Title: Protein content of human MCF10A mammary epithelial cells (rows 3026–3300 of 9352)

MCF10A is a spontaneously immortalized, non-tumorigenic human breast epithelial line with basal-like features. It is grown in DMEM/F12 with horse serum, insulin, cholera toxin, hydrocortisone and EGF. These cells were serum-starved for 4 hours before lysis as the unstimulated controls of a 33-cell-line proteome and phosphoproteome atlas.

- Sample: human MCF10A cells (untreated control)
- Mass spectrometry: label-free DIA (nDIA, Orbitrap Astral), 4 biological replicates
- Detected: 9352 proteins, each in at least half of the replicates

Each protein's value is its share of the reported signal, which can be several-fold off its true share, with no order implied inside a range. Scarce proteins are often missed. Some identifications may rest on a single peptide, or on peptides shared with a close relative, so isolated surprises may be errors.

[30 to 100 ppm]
gene_name	protein_name
AACS	Acetoacetyl-CoA synthetase
AAMP	Angio-associated migratory cell protein
ABCB10	ATP-binding cassette sub-family B member 10, mitochondrial
ABCB7	Iron-sulfur clusters transporter ABCB7, mitochondrial
ABCC1	Multidrug resistance-associated protein 1
ABRAXAS2	BRISC complex subunit Abraxas 2
ACADS	Short-chain specific acyl-CoA dehydrogenase, mitochondrial
ACSF3	Malonate--CoA ligase ACSF3, mitochondrial
ADD3	Gamma-adducin
AFG2A	ATPase family gene 2 protein homolog A
AGTRAP	Type-1 angiotensin II receptor-associated protein
ANAPC7	Anaphase-promoting complex subunit 7
ANKRD22	Ankyrin repeat domain-containing protein 22
AQR	RNA helicase aquarius
ARFGAP1	ADP-ribosylation factor GTPase-activating protein 1
ARGLU1	Arginine and glutamate-rich protein 1
ARHGAP17	Rho GTPase-activating protein 17
ARL2BP	ADP-ribosylation factor-like protein 2-binding protein
ASCC2	Activating signal cointegrator 1 complex subunit 2
ASF1A	Histone chaperone ASF1A
ATP6V1D	V-type proton ATPase subunit D
BABAM1	BRISC and BRCA1-A complex member 1
BAG2	BAG family molecular chaperone regulator 2
BDH2	Dehydrogenase/reductase SDR family member 6
BLOC1S2	Biogenesis of lysosome-related organelles complex 1 subunit 2
CAVIN3	Caveolae-associated protein 3
CBX1	Chromobox protein homolog 1
CCDC22	Coiled-coil domain-containing protein 22
CCNK	Cyclin-K
CDC16	Cell division cycle protein 16 homolog
CDK12	Cyclin-dependent kinase 12
CDK5	Cyclin-dependent kinase 5
CHMP2B	Charged multivesicular body protein 2b
CHUK	Inhibitor of nuclear factor kappa-B kinase subunit alpha
CIAO2B	Cytosolic iron-sulfur assembly component 2B
COA7	Cytochrome c oxidase assembly factor 7
COG6	Conserved oligomeric Golgi complex subunit 6
COIL	Coilin
CSRP2	Cysteine and glycine-rich protein 2
CTR9	RNA polymerase-associated protein CTR9 homolog
CWC15	Spliceosome-associated protein CWC15 homolog
CYRIA	CYFIP-related Rac1 interactor A
DCAF13	DDB1- and CUL4-associated factor 13
DCK	Deoxycytidine kinase
DCUN1D5	DCN1-like protein 5
DDX24	ATP-dependent RNA helicase DDX24
DDX41	Probable ATP-dependent RNA helicase DDX41
DDX52	Probable ATP-dependent RNA helicase DDX52
DDX60	Probable ATP-dependent RNA helicase DDX60
DENND10P1	Putative DENN domain-containing protein 10 B
DHODH	Dihydroorotate dehydrogenase (quinone), mitochondrial
DHX8	ATP-dependent RNA helicase DHX8
DNAJC19	Mitochondrial import inner membrane translocase subunit TIM14
DNASE2	Deoxyribonuclease-2-alpha
DOCK7	Dedicator of cytokinesis protein 7
DOHH	Deoxyhypusine hydroxylase
DPCD	Protein DPCD
DPYD	Dihydropyrimidine dehydrogenase [NADP(+)]
DSC2	Desmocollin-2
EFNB1	Ephrin-B1
EPB41L2	Band 4.1-like protein 2
EPN2	Epsin-2
ERAP1	Endoplasmic reticulum aminopeptidase 1
ERBIN	Erbin
EXOC7	Exocyst complex component 7
EXOSC1	Exosome complex component CSL4
EXOSC6	Exosome complex component MTR3
EXOSC8	Exosome complex component RRP43
FADD	FAS-associated death domain protein
FAM114A2	Protein FAM114A2
FASTKD2	FAST kinase domain-containing protein 2, mitochondrial
FBXO7	F-box only protein 7
FMR1	Fragile X messenger ribonucleoprotein 1
FN3KRP	Ketosamine-3-kinase
FOXK1	Forkhead box protein K1
FOXRED1	FAD-dependent oxidoreductase domain-containing protein 1
FTSJ1	tRNA (cytidine(32)/guanosine(34)-2'-O)-methyltransferase
FYTTD1	UAP56-interacting factor
GCSH	Glycine cleavage system H protein, mitochondrial
GDAP1	Ganglioside-induced differentiation-associated protein 1
GNA13	Guanine nucleotide-binding protein subunit alpha-13
GNE	Bifunctional UDP-N-acetylglucosamine 2-epimerase/N-acetylmannosamine kinase
GOLT1B	Vesicle transport protein GOT1B
GPKOW	G-patch domain and KOW motifs-containing protein
GPT2	Alanine aminotransferase 2
GSTT2	Glutathione S-transferase theta-2
GTF2B	Transcription initiation factor IIB
H1-1	Histone H1.1
HCCS	Holocytochrome c-type synthase
HIKESHI	Protein Hikeshi
HMBS	Porphobilinogen deaminase
HSBP1	Heat shock factor-binding protein 1
HSF1	Heat shock factor protein 1
HSPA13	Heat shock 70 kDa protein 13
INTS3	Integrator complex subunit 3
INTS7	Integrator complex subunit 7
IRF2BPL	Probable E3 ubiquitin-protein ligase IRF2BPL
IRGQ	Immunity-related GTPase family Q protein
ISY1	Pre-mRNA-splicing factor ISY1 homolog
ITPRID2	Protein ITPRID2
ITPRIP	Inositol 1,4,5-trisphosphate receptor-interacting protein
KANK3	KN motif and ankyrin repeat domain-containing protein 3
KDM2A	Lysine-specific demethylase 2A
KDM3B	Lysine-specific demethylase 3B
KDSR	3-ketodihydrosphingosine reductase
KEAP1	Kelch-like ECH-associated protein 1
KIF23	Kinesin-like protein KIF23
LAMC2	Laminin subunit gamma-2
LAMTOR4	Ragulator complex protein LAMTOR4
LARP4	La-related protein 4
LDLR	Low-density lipoprotein receptor
LEO1	RNA polymerase-associated protein LEO1
LIX1L	LIX1-like protein
LPCAT4	Lysophospholipid acyltransferase LPCAT4
LSG1	Large subunit GTPase 1 homolog
LSM5	U6 snRNA-associated Sm-like protein LSm5
M6PR	Cation-dependent mannose-6-phosphate receptor
MAPK13	Mitogen-activated protein kinase 13
MARK2	Serine/threonine-protein kinase MARK2
MDN1	Midasin
ME3	NADP-dependent malic enzyme, mitochondrial
MED12L	Mediator of RNA polymerase II transcription subunit 12-like protein
MEPCE	7SK snRNA methylphosphate capping enzyme
METTL3	N(6)-adenosine-methyltransferase catalytic subunit METTL3
MFSD1	Lysosomal dipeptide transporter MFSD1
MIA3	Transport and Golgi organization protein 1 homolog
MISP	Mitotic interactor and substrate of PLK1
MLKL	Mixed lineage kinase domain-like protein
MMGT1	ER membrane protein complex subunit 5
MON2	Protein MON2 homolog
MPRIP	Myosin phosphatase Rho-interacting protein
MRPL30	Large ribosomal subunit protein uL30m
MRPL54	Large ribosomal subunit protein mL54
MRPS24	Small ribosomal subunit protein uS3m
MRPS26	Small ribosomal subunit protein mS26
MRPS30	Large ribosomal subunit protein mL65
MRPS33	Small ribosomal subunit protein mS33
MTA3	Metastasis-associated protein MTA3
MTIF2	Translation initiation factor IF-2, mitochondrial
NAA20	N-alpha-acetyltransferase 20
NARS2	Asparaginyl-tRNA synthetase
NAT14	Probable N-acetyltransferase 14
NCAPD2	Condensin complex subunit 1
NDC1	Nucleoporin NDC1
NDUFAF7	Protein arginine methyltransferase NDUFAF7, mitochondrial
NDUFV3	NADH dehydrogenase [ubiquinone] flavoprotein 3, mitochondrial
NECAP2	Adaptin ear-binding coat-associated protein 2
NEDD4	E3 ubiquitin-protein ligase NEDD4
NELFA	Negative elongation factor A
NFKB2	Nuclear factor NF-kappa-B p100 subunit
NOL6	Nucleolar protein 6
NOP14	Nucleolar protein 14
NPC1	NPC intracellular cholesterol transporter 1
NSA2	Ribosome biogenesis protein NSA2 homolog
NUDT10	Diphosphoinositol polyphosphate phosphohydrolase 3-alpha
NXF1	Nuclear RNA export factor 1
NXN	Nucleoredoxin
OSBPL5	Oxysterol-binding protein-related protein 5
PALM2AKAP2	PALM2-AKAP2 fusion protein
PARD3	Partitioning defective 3 homolog
PARP14	Protein mono-ADP-ribosyltransferase PARP14
PBK	Lymphokine-activated killer T-cell-originated protein kinase
PCDH1	Protocadherin-1
PCM1	Pericentriolar material 1 protein
PDCL3	Phosducin-like protein 3
PDP1	[Pyruvate dehydrogenase [acetyl-transferring]]-phosphatase 1, mitochondrial
PDS5B	Sister chromatid cohesion protein PDS5 homolog B
PFKFB2	6-phosphofructo-2-kinase/fructose-2,6-bisphosphatase 2
PHAX	Phosphorylated adapter RNA export protein
PKIG	cAMP-dependent protein kinase inhibitor gamma
PLRG1	Pleiotropic regulator 1
PNPLA6	Patatin-like phospholipase domain-containing protein 6
POLR2J	DNA-directed RNA polymerase II subunit RPB11-a
POLR2K	DNA-directed RNA polymerases I, II, and III subunit RPABC4
PPFIBP2	Liprin-beta-2
PPHLN1	Periphilin-1
PPM1A	Protein phosphatase 1A
PPM1B	Protein phosphatase 1B
PRKAG1	5'-AMP-activated protein kinase subunit gamma-1
PRNP	Major prion protein
PROM2	Prominin-2
PSMB10	Proteasome subunit beta type-10
PTP4A2	Protein tyrosine phosphatase type IVA 2
PUM1	Pumilio homolog 1
PUS7	Pseudouridylate synthase 7 homolog
RAB11FIP1	Rab11 family-interacting protein 1
RABL3	Rab-like protein 3
RB1	Retinoblastoma-associated protein
RBM15	RNA-binding protein 15
RBM22	Pre-mRNA-splicing factor RBM22
RBM26	RNA-binding protein 26
RBMS2	RNA-binding motif, single-stranded-interacting protein 2
RCL1	RNA 3'-terminal phosphate cyclase-like protein
RFC1	Replication factor C subunit 1
RFX1	MHC class II regulatory factor RFX1
RIC8A	Chaperone Ric-8A
RILPL1	RILP-like protein 1
RIOX1	Ribosomal oxygenase 1
RMND1	Required for meiotic nuclear division protein 1 homolog
RNASET2	Ribonuclease T2
RNF2	E3 ubiquitin-protein ligase RING2
RNF20	E3 ubiquitin-protein ligase BRE1A
RPAP3	RNA polymerase II-associated protein 3
RPIA	Ribose-5-phosphate isomerase
RPS6KB1	Ribosomal protein S6 kinase beta-1
SAA1	Serum amyloid A-1 protein
SAAL1	Protein SAAL1
SAP30BP	SAP30-binding protein
SCAF4	SR-related and CTD-associated factor 4
SCO2	Protein SCO2 homolog, mitochondrial
SDHC	Succinate dehydrogenase cytochrome b560 subunit, mitochondrial
SELENOO	Protein adenylyltransferase SelO, mitochondrial
SENP3	Sentrin-specific protease 3
SERPINA3	Alpha-1-antichymotrypsin
SERPINB2	Plasminogen activator inhibitor 2
SIRT3	NAD-dependent protein deacetylase sirtuin-3, mitochondrial
SKIC2	Superkiller complex protein 2
SLC44A2	Choline transporter-like protein 2
SLX9	Ribosome biogenesis protein SLX9 homolog
SMAP	Small acidic protein
SMARCD3	SWI/SNF-related matrix-associated actin-dependent regulator of chromatin subfamily D member 3
SMYD3	Histone-lysine N-methyltransferase SMYD3
SNAPIN	SNARE-associated protein Snapin
SNRPB	Small nuclear ribonucleoprotein-associated proteins B and B'
SNX12	Sorting nexin-12
SPART	Spartin
SPRYD7	SPRY domain-containing protein 7
SRP19	Signal recognition particle 19 kDa protein
SRPK2	SRSF protein kinase 2
SSH3	Protein phosphatase Slingshot homolog 3
STAM	Signal transducing adapter molecule 1
STAMBP	STAM-binding protein
STK36	Serine/threonine-protein kinase 36
SULT1A1	Sulfotransferase 1A1
TACC2	Transforming acidic coiled-coil-containing protein 2
TAOK1	Serine/threonine-protein kinase TAO1
TAP1	Antigen peptide transporter 1
THUMPD3	tRNA (guanine(6)-N(2))-methyltransferase THUMP3
TIMM23	Mitochondrial import inner membrane translocase subunit Tim23
TMEM245	Transmembrane protein 245
TMEM87A	Transmembrane protein 87A
TNFAIP2	Tumor necrosis factor alpha-induced protein 2
TOMM7	Mitochondrial import receptor subunit TOM7 homolog
TPMT	Thiopurine S-methyltransferase
TRIM22	E3 ubiquitin-protein ligase TRIM22
TRIP12	E3 ubiquitin-protein ligase TRIP12
TRMT1	tRNA (guanine(26)-N(2))-dimethyltransferase
TRMT1L	tRNA (guanine(27)-N(2))-dimethyltransferase
TRNT1	CCA tRNA nucleotidyltransferase 1, mitochondrial
TTC9C	Tetratricopeptide repeat protein 9C
TXNIP	Thioredoxin-interacting protein
UBE2G1	Ubiquitin-conjugating enzyme E2 G1
UBE2T	Ubiquitin-conjugating enzyme E2 T
UBE3A	Ubiquitin-protein ligase E3A
UBE4A	Ubiquitin conjugation factor E4 A
UBXN7	UBX domain-containing protein 7
UPF2	Regulator of nonsense transcripts 2
UQCC2	Ubiquinol-cytochrome c reductase complex assembly factor 2
USP24	Ubiquitin carboxyl-terminal hydrolase 24
USP4	Ubiquitin carboxyl-terminal hydrolase 4
VCPIP1	Deubiquitinating protein VCPIP1
VIPAS39	Spermatogenesis-defective protein 39 homolog
VPS13C	Intermembrane lipid transfer protein VPS13C
VPS16	Vacuolar protein sorting-associated protein 16 homolog
VPS25	Vacuolar protein-sorting-associated protein 25
VPS52	Vacuolar protein sorting-associated protein 52 homolog
WAC	WW domain-containing adapter protein with coiled-coil
WASHC2A	WASH complex subunit 2A
WBP2	WW domain-binding protein 2
WDR46	WD repeat-containing protein 46
XPNPEP3	Xaa-Pro aminopeptidase 3
YTHDC1	YTH domain-containing protein 1
YTHDF2	YTH domain-containing family protein 2
ZC3H7B	Zinc finger CCCH domain-containing protein 7B
ZPR1	Zinc finger protein ZPR1